== Homo sapiens MRPL21 (Large ribosomal subunit protein bL21m) (entries 1 to 203 of 611) ==

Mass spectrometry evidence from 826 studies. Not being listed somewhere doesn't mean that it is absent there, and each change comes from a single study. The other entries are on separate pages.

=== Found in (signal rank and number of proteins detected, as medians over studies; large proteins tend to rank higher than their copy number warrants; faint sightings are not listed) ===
- rectal cancer  rank 700 of 4000 (1 study)
- VL-17A cells  rank 870 of 6100 (1 study)
- skin organoid epidermis  rank 1000 of 7100 (1 study)
- QBI-293 cells  rank 1000 of 7000 (1 study)
- MCF10A cells  rank 1200 of 7200 (5 studies, 830 to 2300)
- BE(2)-C cells  rank 1300 of 7400 (1 study)
- SW1463 cells  rank 1400 of 8600 (1 study)
- hepatic progenitor cells  rank 890 of 3400 (1 study)
- NCI-H23 cells  rank 1200 of 6100 (2 studies, 760 to 1700)
- MFM223 and MDA-MB-231 cells  rank 1300 of 6900 (1 study)
- hepatocyte-like cells  rank 910 of 3300 (1 study)
- HBLAK cells  rank 790 of 2400 (1 study)
- induced hepatocytes  rank 1200 of 5900 (1 study)
- IMR-90 cells  rank 1400 of 7500 (1 study)
- hematopoietic stem cells  rank 970 of 3500 (1 study)
- MAST109 cells  rank 1600 of 8700 (1 study)
- LNCaP cells  rank 1300 of 6100 (6 studies, 940 to 2200)
- imBMEP-A cells  rank 1000 of 3500 (1 study)
- Mast97 cells  rank 1600 of 8700 (1 study)
- EGI-1 cells  rank 1300 of 5800 (1 study)
- NCI-H660 cells  rank 1700 of 9500 (1 study)
- RT-112 cells  rank 890 of 2600 (1 study)
- KM12C cells  rank 1400 of 6800 (1 study)
- KCNR cells  rank 1700 of 8700 (1 study)
- skin tumor  rank 1500 of 6500 (1 study)
- ChiPS4 cells  rank 1100 of 3900 (1 study)
- SCaBER cells  rank 1300 of 5400 (1 study)
- VCaP cells  rank 1500 of 6300 (2 studies, 1200 to 1800)
- prostate cancer cells  rank 1600 of 7100 (3 studies, 550 to 2900)
- Flp-In T-REx 293 cells  rank 1700 of 8300 (1 study)
- fibroblasts  rank 1600 of 7300 (3 studies, 1400 to 3600)
- MOLM-13 cells  rank 1600 of 6600 (2 studies, 790 to 2300)
- TT cells  rank 1800 of 8100 (1 study)
- DKFZ-BT66 cells  rank 1500 of 5700 (1 study)
- neural stem cells  rank 1800 of 8400 (2 studies)
- myospheres  rank 990 of 2500 (1 study)
- BT12 cells  rank 970 of 2400 (1 study)
- HSC-6 cells  rank 1100 of 3200 (1 study)
- CD8+ CAR-T cells  rank 1600 of 6400 (1 study)
- SaOS-2 cells  rank 1500 of 5400 (2 studies, 580 to 2400)
- A2780 cells  rank 1700 of 7300 (3 studies, 1300 to 2100)
- colorectal adenoma  rank 1500 of 5200 (2 studies, 1300 to 1600)
- PSN1 cells  rank 1900 of 8900 (1 study)
- triple-negative breast cancer cells  rank 980 of 2300 (1 study)
- 22Rv1 cells  rank 1600 of 6300 (4 studies, 1300 to 2100)
- Calu-3 cells  rank 1800 of 7400 (2 studies, 1300 to 2300)
- MEG-01 cells  rank 1800 of 7300 (2 studies, 1700 to 1900)
- SK-MEL-147 cells  rank 1900 of 8000 (1 study)
- Panc-1 cells  rank 1700 of 6600 (5 studies, 1400 to 2900)
- 2-cell embryo  rank 1600 of 6100 (1 study)
- KYSE-270 cells  rank 1900 of 8300 (1 study)
- H441 cells  rank 1800 of 7600 (3 studies, 1300 to 2500)
- VM-Cub-1 cells  rank 1000 of 2400 (1 study)
- SW620 cells  rank 1700 of 6700 (4 studies, 1200 to 3400)
- iPSC-derived cardiomyocytes  rank 1700 of 6200 (5 studies, 1600 to 4200)
- RH36 cells  rank 1400 of 4300 (1 study)
- induced pluripotent stem cells  rank 1900 of 7500 (16 studies, middle half 1500 to 2900)
- BLM cells  rank 1900 of 7700 (1 study)
- A549 cells (Homo sapiens with Human adenovirus C serotype 5)  rank 1600 of 5600 (1 study)
- SW1710 cells  rank 1100 of 2500 (1 study)
- neural progenitor cells  rank 1800 of 7300 (3 studies, 1400 to 3100)
- cardiac endothelial cells  rank 2000 of 8400 (1 study)
- DKFZ-BT40 cells  rank 1600 of 5600 (1 study)
- SH-SY5Y cells  rank 1900 of 7500 (13 studies, middle half 1600 to 2000)
- LX-2 cells  rank 1900 of 7300 (2 studies, 1000 to 2800)
- N/TERT-1 keratinocytes  rank 1800 of 6900 (1 study)
- NCI-H292 cells  rank 1000 of 2000 (1 study)
- Ramos cells  rank 1500 of 4500 (3 studies, 1300 to 2800)
- JHOC-5 cells  rank 1900 of 6900 (2 studies, 1400 to 2300)
- HEK293A cells  rank 1500 of 4400 (1 study)
- HT-29 cells  rank 2000 of 7500 (5 studies, 820 to 3100)
- iPSC-derived neurons  rank 1900 of 6900 (5 studies, 1100 to 2800)
- NCI-H1975 cells  rank 2000 of 7900 (1 study)
- limbal epithelial stem cells  rank 1500 of 4100 (1 study)
- MDA-MB-415 cells  rank 1400 of 4000 (1 study)
- brain endothelial cells  rank 2100 of 8500 (1 study)
- adipocytes  rank 1400 of 3700 (2 studies)
- Merkel cell carcinoma xenograft tumor (Homo sapiens with Mus musculus)  rank 2400 of 11000 (1 study)
- HPAC cells  rank 1800 of 6100 (1 study)
- DU145 cells  rank 1800 of 6200 (2 studies, 1800 to 1900)
- KM12SM cells  rank 1900 of 6700 (1 study)
- embryonic stem cells  rank 2000 of 7100 (6 studies, 1200 to 6200)
- jejunal enteroids  rank 2000 of 6700 (1 study)
- germinal vesicle oocytes  rank 1900 of 6000 (1 study)
- HMC3 cells  rank 2200 of 8100 (2 studies, 1900 to 2500)
- MV4-11 cells  rank 1900 of 6300 (6 studies, 1400 to 3200)
- liver metastasis  rank 2100 of 7000 (1 study)
- aortic endothelial cells  rank 1900 of 6100 (2 studies, 1800 to 2000)
- OPM-2 cells  rank 2200 of 8100 (1 study)
- LP-1 cells  rank 2200 of 8100 (1 study)
- lung endothelial cells  rank 2300 of 8500 (1 study)
- SU.86.86 cells  rank 2200 of 7900 (1 study)
- iPSC-derived endothelial cells  rank 2000 of 6700 (1 study)
- liver endothelial cells  rank 2300 of 8400 (1 study)
- BT-474 cells  rank 2200 of 8000 (2 studies, 2100 to 2400)
- AsPC-1 cells  rank 1900 of 5300 (2 studies, 1600 to 2100)
- 451Lu cells  rank 1600 of 4000 (1 study)
- RD cells  rank 2300 of 7700 (2 studies, 2000 to 2500)
- NCI-H2030 cells  rank 1900 of 5600 (2 studies, 1900 to 2000)
- urothelial tumoroids  rank 1600 of 3800 (1 study)
- gastric cancer cell lines  rank 2200 of 7500 (1 study)
- U251 cells  rank 1900 of 5400 (3 studies, 1600 to 3100)
- intestinal organoid monolayers (Homo sapiens with microbial community)  rank 2100 of 6300 (1 study)
- Panc 10.05 cells  rank 1900 of 5500 (1 study)
- cardiac microtissues  rank 1400 of 2800 (1 study)
- HEK293 Flp-In cells  rank 2400 of 8400 (1 study)
- CuFi-5 cells  rank 1600 of 3700 (1 study)
- A549 cells (Homo sapiens with Influenza B virus)  rank 1900 of 5300 (1 study)
- H460 cells  rank 2100 of 6500 (1 study)
- A431 cells  rank 2300 of 7900 (3 studies, 2100 to 3300)
- HFF-1 cells  rank 1900 of 5400 (3 studies, 1300 to 3100)
- oocytes  rank 1200 of 1900 (1 study)
- kidney endothelial cells  rank 2400 of 8500 (1 study)
- urothelial tumor cells  rank 1600 of 3700 (1 study)
- AGS cells  rank 1900 of 5300 (3 studies, 1800 to 2000)
- HepG2 cells  rank 2200 of 6400 (18 studies, middle half 1600 to 2300)
- HEK293 cells  rank 2100 of 6100 (41 studies, middle half 1600 to 3000)
- glioblastoma primary cells  rank 1500 of 3200 (1 study)
- pancreatic cancer cells  rank 2100 of 5900 (2 studies, 1900 to 2200)
- SK-N-BE(2) cells  rank 2200 of 6600 (2 studies, 2000 to 2400)
- Calu-3 cells (Homo sapiens with Severe acute respiratory syndrome coronavirus 2)  rank 2300 of 7400 (4 studies, 1300 to 3700)
- SK-N-SH cells  rank 1600 of 3300 (1 study)
- MCF7-TR cells  rank 1500 of 3100 (1 study)
- GP2d cells  rank 2100 of 6200 (1 study)
- CD4+ T cells  rank 2400 of 7700 (2 studies, 1500 to 3200)
- H1299 cells  rank 2300 of 7300 (3 studies, 2000 to 2500)
- endothelial colony forming cells  rank 2500 of 8300 (1 study)
- proximal tubular epithelial cells  rank 2200 of 6400 (1 study)
- OVSAHO cells  rank 1900 of 5000 (1 study)
- AC16 cells  rank 2200 of 6500 (2 studies, 2100 to 2300)
- T-REx-293 cells  rank 2300 of 7100 (2 studies, 1900 to 2700)
- iPSC-derived midbrain dopaminergic neurons  rank 2300 of 6800 (2 studies, 2000 to 2500)
- OMM2.3 cells  rank 1600 of 3300 (1 study)
- Huh7 cells (Homo sapiens with Severe acute respiratory syndrome coronavirus 2)  rank 2400 of 7600 (1 study)
- H4 neuroglioma cells  rank 1600 of 3500 (1 study)
- jejunal mucosa  rank 2200 of 6400 (1 study)
- A375R cells  rank 2100 of 5600 (1 study)
- A549 cells (Homo sapiens with Influenza A virus)  rank 2400 of 7100 (4 studies, 2100 to 2800)
- iPSC-derived cardiomyocyte differentiation culture  rank 1900 of 4400 (1 study)
- MUTZ-3 cells  rank 1800 of 4200 (1 study)
- THP-1 macrophages  rank 2100 of 5500 (5 studies, 2000 to 3700)
- Huh7 cells  rank 2400 of 7400 (9 studies, middle half 1600 to 3500)
- MelJuSo cells  rank 2000 of 5000 (2 studies)
- A549 cells  rank 2300 of 6500 (22 studies, middle half 1900 to 3000)
- SCC-25 cells  rank 1600 of 3300 (1 study)
- dermal fibroblasts  rank 2200 of 5900 (5 studies, 710 to 3600)
- SK-N-BE(2)-C cells  rank 2000 of 4700 (1 study)
- giant cell tumor of bone cells  rank 2400 of 7000 (1 study)
- 143B cells  rank 1900 of 4500 (1 study)
- T47D cells  rank 2000 of 4800 (4 studies, 1200 to 2400)
- patient-derived glioblastoma cells  rank 1800 of 4100 (1 study)
- WM-266-4 cells  rank 1400 of 2500 (1 study)
- 293T cells (Homo sapiens with Severe acute respiratory syndrome coronavirus 2)  rank 2500 of 7600 (1 study)
- C3A cells  rank 1700 of 3400 (1 study)
- HaCaT cells  rank 2500 of 7500 (4 studies, 1200 to 5500)
- AML blasts  rank 2200 of 5800 (2 studies, 1400 to 3000)
- 293T cells  rank 2500 of 7600 (1 study)
- HEK293T cells  rank 2300 of 6000 (30 studies, middle half 1700 to 2800)
- iPSC-derived astrocytes  rank 2400 of 6800 (4 studies, 1900 to 3800)
- lung adenocarcinoma cells  rank 2500 of 7100 (2 studies, 2300 to 2600)
- endometrium  rank 1800 of 4000 (1 study)
- bone marrow mesenchymal stem cells  rank 2500 of 7100 (1 study)
- THP-1 cells (Homo sapiens with Semliki Forest virus)  rank 2100 of 4900 (1 study)
- SK-N-SH cells (Homo sapiens with Japanese encephalitis virus)  rank 1700 of 3200 (1 study)
- soleus muscle  rank 1800 of 3600 (1 study)
- myocardium  rank 1600 of 2800 (1 study)
- iPSC-derived cardiac cells  rank 2500 of 6800 (1 study)
- NCI-H929 cells  rank 2700 of 8500 (1 study)
- LN-229 cells  rank 1600 of 2900 (1 study)
- BxPC-3 cells  rank 1700 of 3400 (2 studies)
- LS180 cells  rank 3100 of 11000 (1 study)
- pluripotent stem cells  rank 2200 of 5600 (1 study)
- blood outgrowth endothelial cells  rank 2700 of 8300 (1 study)
- osteosarcoma cells  rank 2500 of 7100 (1 study)
- prostate cancer organoids  rank 2500 of 7100 (1 study)
- glioblastoma stem cells  rank 1500 of 2500 (1 study)
- K562 cells  rank 2400 of 6200 (19 studies, middle half 1800 to 2700)
- HMy2.C1R cells  rank 2700 of 7700 (1 study)
- cholangiocytes  rank 2600 of 7500 (1 study)
- HFFF-TERT fibroblasts (Homo sapiens with human cytomegalovirus)  rank 2300 of 5800 (1 study)
- SK-N-SH cells (Homo sapiens with West Nile virus)  rank 1700 of 3200 (1 study)
- choroid plexus organoids  rank 2400 of 6300 (1 study)
- mobilized peripheral blood CD34+ cells  rank 2800 of 8300 (1 study)
- KM12L4a cells  rank 2300 of 5600 (1 study)
- kidney cortex  rank 2400 of 6200 (1 study)
- patient-derived tumoroids  rank 2500 of 6600 (1 study)
- skeletal muscle  rank 2000 of 4200 (3 studies, 1800 to 2200)
- cardiac fibroblasts  rank 1900 of 3900 (1 study)
- MCF-7 cells  rank 2500 of 6400 (21 studies, middle half 1500 to 2900)
- OVCAR-3 cells  rank 2900 of 8700 (2 studies, 2200 to 3500)
- UM-UC-3 cells  rank 2000 of 4100 (2 studies, 1000 to 2900)
- SW480 cells  rank 2600 of 6900 (7 studies, 940 to 3700)
- NIH:OVCAR-3 cells  rank 2200 of 4900 (1 study)
- ES-2 cells  rank 2200 of 4800 (1 study)
- retinal pigment epithelium  rank 2600 of 7100 (1 study)
- Ewing sarcoma cells  rank 2700 of 7300 (1 study)
- KURAMOCHI cells  rank 2200 of 5100 (1 study)
- HepaRG cells  rank 1500 of 2400 (1 study)
- Huh1 cells  rank 2400 of 5900 (2 studies, 2200 to 2600)
- skeletal muscle myotubes  rank 1900 of 3600 (1 study)
- HCT116 cells  rank 2400 of 5800 (25 studies, middle half 1800 to 2900)
- leukemic stem/progenitor cells  rank 2800 of 7800 (1 study)
- MIA PaCa-2 cells  rank 2500 of 6100 (8 studies, middle half 1800 to 3000)